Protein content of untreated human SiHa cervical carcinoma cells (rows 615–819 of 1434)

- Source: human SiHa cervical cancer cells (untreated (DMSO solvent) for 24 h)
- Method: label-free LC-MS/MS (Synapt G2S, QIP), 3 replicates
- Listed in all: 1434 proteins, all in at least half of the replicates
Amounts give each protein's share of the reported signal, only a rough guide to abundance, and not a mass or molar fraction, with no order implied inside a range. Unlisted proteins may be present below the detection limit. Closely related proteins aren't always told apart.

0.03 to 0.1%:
Enhancer of mRNA-decapping protein 4 (EDC4) [Q6P2E9].

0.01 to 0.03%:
ATP-binding cassette sub-family F member 2 (ABCF2) [Q9UG63]; Apoptotic chromatin condensation inducer in the nucleus (ACIN1) [Q9UKV3]; Cytoplasmic aconitate hydratase (ACO1) [P21399]; Cytosolic acyl coenzyme A thioester hydrolase (ACOT7) [O00154]; Actin-related protein 2 (ACTR2) [P61160]; Alcohol dehydrogenase class-3 (ADH5) [P11766]; Cytosolic carboxypeptidase 2 (AGBL2) [Q5U5Z8]; Adenylate kinase isoenzyme 1 (AK1) [P00568]; Aldo-keto reductase family 1 member A1 (AKR1A1) [P14550]; Aldo-keto reductase family 1 member C3 (AKR1C3) [P42330]; Alkaline phosphatase, germ cell type (ALPG) [P10696]; Alkaline phosphatase, placental type (ALPP) [P05187].
Ankyrin repeat domain-containing protein 31 (ANKRD31) [Q8N7Z5]; Annexin A11 (ANXA11) [P50995]; Annexin A4 (ANXA4) [P09525]; Annexin A8-like protein 1 (ANXA8L1) [Q5VT79]; AP-2 complex subunit alpha-2 (AP2A2) [O94973]; Acylamino-acid-releasing enzyme (APEH) [P13798]; Rho GDP-dissociation inhibitor 1 (ARHGDIA) [P52565]; Actin-related protein 2/3 complex subunit 2 (ARPC2) [O15144]; Bifunctional purine biosynthesis protein ATIC (ATIC) [P31939]; ATP synthase F(1) complex subunit gamma, mitochondrial (ATP5F1C) [P36542]; ATP synthase peripheral stalk subunit OSCP, mitochondrial (ATP5PO) [P48047]; Brain acid soluble protein 1 (BASP1) [P80723].
BRCA2 and CDKN1A-interacting protein (BCCIP) [Q9P287]; eIF5-mimic protein 2 (BZW1) [Q7L1Q6]; Caldesmon (CALD1) [Q05682]; Calumenin (CALU) [O43852]; Calpain-1 catalytic subunit (CAPN1) [P07384]; Calpain-2 catalytic subunit (CAPN2) [P17655]; Carbonyl reductase [NADPH] 3 (CBR3) [O75828]; Chromobox protein homolog 1 (CBX1) [P83916]; T-complex protein 1 subunit zeta-2 (CCT6B) [Q92526]; Hsp90 co-chaperone Cdc37 (CDC37) [Q16543]; Charged multivesicular body protein 4b (CHMP4B) [Q9H444]; Cysteine and histidine-rich domain-containing protein 1 (CHORDC1) [Q9UHD1].
Cytochrome c oxidase subunit 5A, mitochondrial (COX5A) [P20674]; Cytochrome c oxidase subunit 6B1 (COX6B1) [P14854]; Oxygen-dependent coproporphyrinogen-III oxidase, mitochondrial (CPOX) [P36551]; Src substrate cortactin (CTTN) [Q14247]; CYFIP-related Rac1 interactor B (CYRIB) [Q9NUQ9]; DAZ-associated protein 1 (DAZAP1) [Q96EP5]; Probable ATP-dependent RNA helicase DDX6 (DDX6) [P26196]; Dixin (DIXDC1) [Q155Q3]; Dihydrolipoyllysine-residue succinyltransferase component of 2-oxoglutarate dehydrogenase complex, mitochondrial (DLST) [P36957]; DnaJ homolog subfamily A member 1 (DNAJA1) [P31689]; Dihydropyrimidinase-related protein 2 (DPYSL2) [Q16555]; Dynein light chain 2, cytoplasmic (DYNLL2) [Q96FJ2].
Enoyl-CoA hydratase, mitochondrial (ECHS1) [P30084]; Eukaryotic translation initiation factor 1A, X-chromosomal (EIF1AX) [P47813]; Eukaryotic translation initiation factor 2 subunit 2 (EIF2S2) [P20042]; Eukaryotic translation initiation factor 3 subunit C (EIF3C) [Q99613]; Eukaryotic translation initiation factor 3 subunit C-like protein (EIF3CL) [B5ME19]; Eukaryotic translation initiation factor 3 subunit F (EIF3F) [O00303]; Eukaryotic translation initiation factor 3 subunit J (EIF3J) [O75822]; Eukaryotic translation initiation factor 3 subunit L (EIF3L) [Q9Y262]; Eukaryotic translation initiation factor 4H (EIF4H) [Q15056]; Eukaryotic translation initiation factor 5 (EIF5) [P55010]; Eukaryotic translation initiation factor 6 (EIF6) [P56537]; DNA excision repair protein ERCC-6 (ERCC6) [Q03468].
Endoplasmic reticulum resident protein 44 (ERP44) [Q9BS26]; Eukaryotic peptide chain release factor subunit 1 (ETF1) [P62495]; Electron transfer flavoprotein subunit beta (ETFB) [P38117]; RNA-binding protein EWS (EWSR1) [Q01844]; Fatty acid-binding protein 5 (FABP5) [Q01469]; Fumarate hydratase, mitochondrial (FH) [P07954]; Glucose-6-phosphate 1-dehydrogenase (G6PD) [P11413]; Glycine--tRNA ligase (GARS1) [P41250]; Lactoylglutathione lyase (GLO1) [Q04760]; Glyoxalase domain-containing protein 4 (GLOD4) [Q9HC38]; Glutamate dehydrogenase 2, mitochondrial (GLUD2) [P49448]; Guanine nucleotide-binding protein G(s) subunit alpha isoforms XLas (GNAS) [Q5JWF2].
Guanine nucleotide-binding protein G(I)/G(S)/G(T) subunit beta-2 (GNB2) [P62879]; Glucosamine-6-phosphate deaminase 1 (GNPDA1) [P46926]; Eukaryotic peptide chain release factor GTP-binding subunit ERF3B (GSPT2) [Q8IYD1]; Glutathione synthetase (GSS) [P48637]; Glutathione S-transferase Mu 3 (GSTM3) [P21266]; Putative histone H2B type 2-D (H2BC19P) [Q6DRA6]; Putative histone H2B type 2-C (H2BC20P) [Q6DN03]; Beta-hexosaminidase subunit alpha (HEXA) [P06865]; Beta-hexosaminidase subunit beta (HEXB) [P07686]; Heterogeneous nuclear ribonucleoprotein A0 (HNRNPA0) [Q13151]; 3-hydroxyacyl-CoA dehydrogenase type-2 (HSD17B10) [Q99714]; Peroxisomal multifunctional enzyme type 2 (HSD17B4) [P51659].
Insulin-degrading enzyme (IDE) [P14735]; Interleukin-18 (IL18) [Q14116]; Scaffold protein ILK (ILK) [Q13418]; Importin-7 (IPO7) [O95373]; Ras GTPase-activating-like protein IQGAP2 (IQGAP2) [Q13576]; Ras GTPase-activating-like protein IQGAP3 (IQGAP3) [Q86VI3]; Jupiter microtubule associated homolog 1 (JPT1) [Q9UK76]; Kinesin heavy chain isoform 5A (KIF5A) [Q12840]; Importin subunit alpha-1 (KPNA2) [P52292]; Importin subunit alpha-7 (KPNA6) [O60684]; Keratin, type I cytoskeletal 10 (KRT10) [P13645]; Keratin, type I cytoskeletal 9 (KRT9) [P35527].
Kynurenine--oxoglutarate transaminase 3 (KYAT3) [Q6YP21]; Cytosol aminopeptidase (LAP3) [P28838]; LIM and SH3 domain protein 1 (LASP1) [Q14847]; Lamin-B1 (LMNB1) [P20700]; Lamin-B2 (LMNB2) [Q03252]; MutS protein homolog 4 (MSH4) [O15457]; Metastasis-associated protein MTA3 (MTA3) [Q9BTC8]; Exosome RNA helicase MTR4 (MTREX) [P42285]; Myosin regulatory light polypeptide 9 (MYL9) [P24844]; Alpha-soluble NSF attachment protein (NAPA) [P54920]; Omega-amidase NIT2 (NIT2) [Q9NQR4]; ADP-sugar pyrophosphatase (NUDT5) [Q9UKK9].
Nuclear pore complex protein Nup155 (NUP155) [O75694]; Obg-like ATPase 1 (OLA1) [Q9NTK5]; Polyadenylate-binding protein 1-like 2 (PABPC1L2A) [Q5JQF8]; Protein kinase C and casein kinase substrate in neurons protein 2 (PACSIN2) [Q9UNF0]; Polyadenylate-binding protein-interacting protein 1 (PAIP1) [Q9H074]; Pyruvate dehydrogenase E1 component subunit beta, mitochondrial (PDHB) [P11177]; Xaa-Pro dipeptidase (PEPD) [P12955]; ATP-dependent 6-phosphofructokinase, muscle type (PFKM) [P08237]; 6-phosphogluconolactonase (PGLS) [O95336]; D-3-phosphoglycerate dehydrogenase (PHGDH) [O43175]; Perilipin-3 (PLIN3) [O60664]; Procollagen-lysine,2-oxoglutarate 5-dioxygenase 1 (PLOD1) [Q02809].
Periplakin (PPL) [O60437]; Pre-mRNA-processing factor 19 (PRPF19) [Q9UMS4]; Peripherin (PRPH) [P41219]; PH and SEC7 domain-containing protein 4 (PSD4) [Q8NDX1]; Proteasome subunit beta type-2 (PSMB2) [P49721]; Proteasome subunit beta type-5 (PSMB5) [P28074]; Proteasome subunit beta type-6 (PSMB6) [P28072]; 26S proteasome regulatory subunit 7 (PSMC2) [P35998]; 26S proteasome regulatory subunit 6B (PSMC4) [P43686]; 26S proteasome regulatory subunit 8 (PSMC5) [P62195]; 26S proteasome non-ATPase regulatory subunit 1 (PSMD1) [Q99460]; 26S proteasome non-ATPase regulatory subunit 4 (PSMD4) [P55036].
Proteasome activator complex subunit 1 (PSME1) [Q06323]; Paraspeckle component 1 (PSPC1) [Q8WXF1]; Prothymosin alpha (PTMA) [P06454]; Poly(U)-binding-splicing factor PUF60 (PUF60) [Q9UHX1]; Glycogen phosphorylase, brain form (PYGB) [P11216]; Glycogen phosphorylase, muscle form (PYGM) [P11217]; Rab3 GTPase-activating protein non-catalytic subunit (RAB3GAP2) [Q9H2M9]; Ras-related protein Rab-4A (RAB4A) [P20338]; UV excision repair protein RAD23 homolog B (RAD23B) [P54727]; RNA-binding protein Raly (RALY) [Q9UKM9]; Ran-specific GTPase-activating protein (RANBP1) [P43487]; Ran GTPase-activating protein 1 (RANGAP1) [P46060].
RNA-binding protein 14 (RBM14) [Q96PK6]; RNA-binding protein 39 (RBM39) [Q14498]; RNA-binding motif protein, X-linked-like-3 (RBMXL3) [Q8N7X1]; Protein RCC2 (RCC2) [Q9P258]; Transforming protein RhoA (RHOA) [P61586]; Large ribosomal subunit protein uL16 (RPL10) [P27635]; Large ribosomal subunit protein eL19 (RPL19) [P84098]; Large ribosomal subunit protein uL23 (RPL23A) [P62750]; Large ribosomal subunit protein uL24 (RPL26) [P61254]; Ribosomal protein uL24-like (RPL26L1) [Q9UNX3]; Large ribosomal subunit protein eL34 (RPL34) [P49207]; Large ribosomal subunit protein uL29 (RPL35) [P42766].
Small ribosomal subunit protein eS17 (RPS17) [P08708]; Small ribosomal subunit protein uS10 (RPS20) [P60866]; Small ribosomal subunit protein eS28 (RPS28) [P62857]; Small ribosomal subunit protein eS6 (RPS6) [P62753]; Ribosomal L1 domain-containing protein 1 (RSL1D1) [O76021]; Scaffold attachment factor B1 (SAFB) [Q15424]; Small COPII coat GTPase SAR1B (SAR1B) [Q9Y6B6]; Septin-2 (SEPTIN2) [Q15019]; SERPINE1 mRNA-binding protein 1 (SERBP1) [Q8NC51]; Splicing factor 3A subunit 1 (SF3A1) [Q15459]; Splicing factor 3B subunit 1 (SF3B1) [O75533]; Serine hydroxymethyltransferase, cytosolic (SHMT1) [P34896].
Shootin-1 (SHTN1) [A0MZ66]; S-phase kinase-associated protein 1 (SKP1) [P63208]; ADP/ATP translocase 1 (SLC25A4) [P12235]; Structural maintenance of chromosomes protein 3 (SMC3) [Q9UQE7]; Small nuclear ribonucleoprotein-associated proteins B and B' (SNRPB) [P14678]; Small nuclear ribonucleoprotein Sm D1 (SNRPD1) [P62314]; Small nuclear ribonucleoprotein-associated protein N (SNRPN) [P63162]; Sorting nexin-1 (SNX1) [Q13596]; Sorting nexin-5 (SNX5) [Q9Y5X3]; Signal recognition particle 14 kDa protein (SRP14) [P37108]; Signal recognition particle 9 kDa protein (SRP9) [P49458]; Serrate RNA effector molecule homolog (SRRT) [Q9BXP5].
Serine/arginine-rich splicing factor 4 (SRSF4) [Q08170]; Serine/arginine-rich splicing factor 9 (SRSF9) [Q13242]; Double-stranded RNA-binding protein Staufen homolog 1 (STAU1) [O95793]; Succinate--CoA ligase [GDP-forming] subunit beta, mitochondrial (SUCLG2) [Q96I99]; Transgelin-3 (TAGLN3) [Q9UI15]; TBC1 domain family member 1 (TBC1D1) [Q86TI0]; Protein-glutamine gamma-glutamyltransferase 2 (TGM2) [P21980]; Thimet oligopeptidase (THOP1) [P52888]; Transmembrane protein 131-like (TMEM131L) [A2VDJ0]; Lamina-associated polypeptide 2, isoform alpha (TMPO) [P42166]; Transformer-2 protein homolog beta (TRA2B) [P62995]; E3 ubiquitin/ISG15 ligase TRIM25 (TRIM25) [Q14258].
Pachytene checkpoint protein 2 homolog (TRIP13) [Q15645]; Protein tweety homolog 2 (TTYH2) [Q9BSA4]; UDP-N-acetylhexosamine pyrophosphorylase (UAP1) [Q16222]; Ubiquitin-conjugating enzyme E2 N (UBE2N) [P61088]; (E3-independent) E2 ubiquitin-conjugating enzyme (UBE2O) [Q9C0C9]; Ubiquitin-conjugating enzyme E2 variant 1 (UBE2V1) [Q13404]; Ubiquitin-conjugating enzyme E2 variant 2 (UBE2V2) [Q15819]; UTP--glucose-1-phosphate uridylyltransferase (UGP2) [Q16851]; Cytochrome b-c1 complex subunit 1, mitochondrial (UQCRC1) [P31930]; Synaptic vesicle membrane protein VAT-1 homolog (VAT1) [Q99536]; Vimentin (VIM) [P08670]; Y-box-binding protein 1 (YBX1) [P67809].